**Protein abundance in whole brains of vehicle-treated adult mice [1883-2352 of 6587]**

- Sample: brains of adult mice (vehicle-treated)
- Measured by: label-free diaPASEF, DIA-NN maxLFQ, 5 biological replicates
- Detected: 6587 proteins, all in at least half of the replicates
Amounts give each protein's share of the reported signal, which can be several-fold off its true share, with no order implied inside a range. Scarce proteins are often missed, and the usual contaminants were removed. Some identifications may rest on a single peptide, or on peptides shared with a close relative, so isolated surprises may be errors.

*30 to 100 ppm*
- 2410002F23Rik
- Aamp
- Abcf3
- Abhd11
- Abhd6
- Acap2
- Acot11
- Acot13
- Acot2
- Acox1
- Acsf3
- Acsl3
- Acss1
- Acss2
- Acy1
- Adgrl3
- Akap12
- Akt3
- Amacr
- Amer2
- Ank1
- Ankh
- Ap1g1
- Apba1
- Apeh
- Apoa2
- Arfgap2/Arfgap3
- Arfip2
- Arglu1
- Arhgap23
- Arhgap26
- Arhgef1
- Arhgef12
- Arhgef9/Spata13/Arhgef4
- Arl6
- Armc1
- Armc6
- Arpc5
- Arsa
- Atat1
- Atg4b
- Atpaf1
- Atxn2l
- AW551984
- Bag5
- Bax
- Bcat2
- Bckdhb
- Bltp3b
- Bola2
- Braf
- C1qa
- Ca4
- Cad
- Camsap2
- Camsap3
- Capn1
- Caprin1
- Cars1
- Ccdc124
- Ccdc22
- Ccdc25
- Ccdc43
- Ccny
- Ccz1
- Cdh2
- Cdk16/Cdk18/Cdk17
- Cdk18
- Cdkl5
- Cdv3
- Celf4
- Cep112
- Ces1c
- Cfap418
- Chid1
- Chkb
- Chm
- Chmp2a
- Clvs2/Clvs1
- Clybl
- Cmbl
- Cmtm4
- Cnot4
- Cnpy2
- Cntnap2
- Comtd1
- Cops7b
- Coq9
- Cpsf7
- Cpt1c
- Crbn
- Crocc
- Cry2
- Cryl1
- Csad
- Csnk1a1
- Csnk1g1
- Ctnnb1
- Ctnnd1
- Cyth3/Cyth2/Cyth1
- D430041D05Rik
- Dazap1
- Dctn3
- Dctn5
- Dctn6
- Dcun1d2
- Dcx/Dclk2
- Ddhd2
- Ddi2
- Ddx19b
- Denr
- Dgke
- Dgkq
- Dhdh
- Dhrs1
- Diaph1
- Dip2c
- Dlgap2
- Dlgap4
- Dmac2l
- Dnajb11
- Dnajc13
- Dnajc7
- Dnmt3l
- Dr1
- Dtd2
- Dut
- Dync1i2
- Ech1
- Ecpas
- Ehd2/Ehd1
- Eif1ax
- Eif3d
- Eif4a3
- Eif4e
- Eif4g3
- Elac1
- Elavl2/Elavl3/Elavl4
- Elmo1
- Elmo2
- Elp3
- Eml2
- Eml4
- Enah
- Enpp4
- Epha4
- Ephx1
- Ephx2
- Erlin2
- Ero1a
- Etf1
- Etnppl
- Exoc1
- Exoc4
- Exoc8
- Fbxo7
- Fermt2
- Flna
- Fmr1
- Fsd1
- Fto
- Fubp1
- Fundc2
- G3bp1
- Gaa
- Gabarapl1
- Gabbr1
- Gabbr2
- Gabra1/Gabra5
- Gabrb1/Gabrb3/Gabrb2
- Gabrb3
- Gapvd1
- Gfus
- Gga1
- Ggct
- Glg1
- Gltp
- Gmfb
- Gnb3
- Gnpda2
- Gorasp2
- Gpcpd1
- Gpr37l1
- Gprin3
- Grcc10
- Gria2
- Grk2
- Grk3/Grk2
- Gstm6
- Gstm7
- Gucy1a1
- H1-2
- Hace1
- Haghl
- Hbs1l
- Hdac5
- Hectd1
- Hectd3
- Hmgb2
- Hnrnpdl
- Hnrnpr
- Hsd17b11
- Hycc2
- Ilf3
- Iscu
- Ist1
- Itgam
- Kcna1/Kcna3/Kcna2
- Kcna2
- Kcnd2
- Kcnip4
- Kif3a
- Kif3b
- Kifbp
- Kmt2b
- Kpna1
- Kpna4
- Ksr1
- Kyat1
- Lactb2
- Lamp5
- Lamtor1
- Larp1
- Lars1
- Ldah
- Lgmn
- Lpcat4
- Lpgat1
- Lrrfip2
- Lsm12
- Lsm14a
- Luc7l2/Luc7l
- Lyrm7
- M6pr
- Macf1
- Macrod1
- Map2k2
- Map2k6
- Map7
- Mapk8
- Mark4
- Mcts1
- Mdp1
- Metap1
- Metap2
- Mff
- Micu3
- Mindy2
- Mobp
- Mon2
- Mri1
- Mrpl49
- Mrps28
- Mrps34
- Mrps5
- Mrps9
- Mrrf
- Mtor
- Mug1
- Myg1
- Myh9
- Naa50
- Nans
- Ndufa12
- Ndufa8
- Ndufaf2
- Ndufaf4
- Ndufb5
- Ndufb6
- Ndufc2
- Ndufs4
- Necab1
- Nexn
- Nf1
- Nln
- Nmt2
- Nono
- Nrbp1
- Nrbp2
- Nsdhl
- Nt5c2
- Ntng1
- Numb
- Nup62
- Ocrl
- Olfm1
- Osbpl8
- Otulin
- Oxnad1
- Oxsr1
- P2ry12
- Pacs2/Pacs1
- Pafah1b3
- Pank4
- Papss1
- Pbdc1
- Pcdh1
- Pcsk2
- Pcyox1
- Pcyox1l
- Pde6d
- Pdk3
- Pdlim5
- Pdpk1
- Pdpr
- Pef1
- Pex5l
- Pfdn2
- Pfdn4
- Phb1
- Phkg1
- Pitpnc1
- Pitpnm1
- Plbd2
- Plcl1
- Pld3
- Plec
- Plekhb1
- Pllp
- Pmpcb
- Ppm1g
- Ppp1r12a
- Ppp1r21
- Ppp2ca
- Ppp2r5a
- Ppp6r2
- Ppp6r3
- Prkaa1
- Prkcd
- Prmt8/Prmt1
- Prrc2c
- Psmf1
- Ptpn5
- Ptprj
- Ptprn
- Ptprn2
- Ptrh2
- Pts
- QNG1
- Rab11fip2
- Rab5a
- Rab8b
- Rab9b
- Rap1b
- Rap2a
- Rapgef4
- Raph1
- Rasa1
- Rbm14
- Rbm39
- Rbm8a
- Reep1
- Reps2
- Retreg3
- Rgs14
- Rhot1
- Rimbp2
- Rimoc1
- Rit2
- Rpl12
- Rpl19
- Rpl21
- Rps21
- Rps27l
- Rras2
- Rsu1
- RtcA
- Rtn4ip1
- Sacs
- Sae1
- Sarnp
- Sars2
- Sbds
- Scaf8/Scaf4
- Scamp3
- Sccpdh
- Sec11c
- Sec22b
- Sec23ip
- Sec24b
- Serpini1
- Setd3
- Sf1
- Sf3b2
- Sfxn3
- Shisa4
- Shmt2
- Shroom2
- Skt
- Slc27a4
- Slc2a13
- Slc7a11
- Slitrk5
- Slk
- Smg1
- Snap29
- Snx1
- Snx5
- Spmip11
- Spock2
- Srp14
- Srp54
- Srrm2
- Srsf5
- Stam
- Stk24/Stk25
- Stoml2
- Strn4/Strn3
- Sugp1
- Syne1
- Syngap1
- Syt17
- Syt7
- Taco1
- Tars3
- Tbc1d17
- Tbck
- Thtpa
- Timm44
- Timm50
- Timm8a1
- Tmed10
- Tmem132a
- Tmem178b
- Tmem63c
- Tmem65
- Tmtc3
- Tmx4
- Tnks1bp1
- Tpm2
- Trim23
- Trim32
- Trio
- Trnt1
- Tsg101
- Ttc1
- Ttl
- Tusc2
- U2af1
- Uap1l1
- Uba3
- Ubac1
- Ube2z
- Ube3c
- Ubqln1
- Ubqln4
- Ubxn7
- Ufd1
- Urod
- Usp15
- Vamp1
- Vipas39
- Vkorc1l1
- Vps13a
- Vps36
- Vps4b/Vps4a
- Vps53
- Vwa5a
- Wdfy2
- Wdr26
- Wdr48
- Wfs1
- Xpo5
- Yars2
- Ybx1
- Yipf5
- Ykt6
- Ythdf1/Ythdf3/Ythdf2
- Zer1
- Znf207